== lmtr-5, Late endosomal/lysosomal adaptor and MAPK and MTOR activator 5, Caenorhabditis elegans ==

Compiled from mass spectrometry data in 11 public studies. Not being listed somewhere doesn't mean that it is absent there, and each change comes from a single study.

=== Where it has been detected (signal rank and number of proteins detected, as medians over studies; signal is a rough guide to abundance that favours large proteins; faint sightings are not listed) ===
whole organism	no. 1600 of 4000 (4 studies, 1500 to 2800)
intestine	no. 1500 of 2200 (1 study)
whole animal	no. 2400 of 5200 (2 studies, 1700 to 3100)
whole body	no. 2700 of 5100 (3 studies, 2100 to 3400)

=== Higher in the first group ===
soluble fraction of lysate from non-synchronized hsp-17 deletion Caenorhabditis elegans heated at 37 °C; added Hsp17 vs no added chaperone: 1.7-fold (n=4)
whole adult C. elegans worms; day 5 vs day 1 of adulthood, wild type: 2-fold (n=4)
whole adult C. elegans worms; daf-2(e1370) vs wild type, both at day 15 of adulthood: 5.8-fold (n=4)
whole 4-day-old adult Caenorhabditis elegans EG1285 unc-47p::GFP GABAergic reporter worms; 200 µg/mL silica nanoparticles vs water mock control: 1.6-fold (n=6)

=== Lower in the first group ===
whole adult C. elegans worms; day 15 vs day 1 of adulthood, wild type: 2.6-fold (n=4)

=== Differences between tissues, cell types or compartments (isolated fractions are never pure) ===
Caenorhabditis elegans; gonad vs intestine, single-worm tissue: 4.8-fold lower (n=6)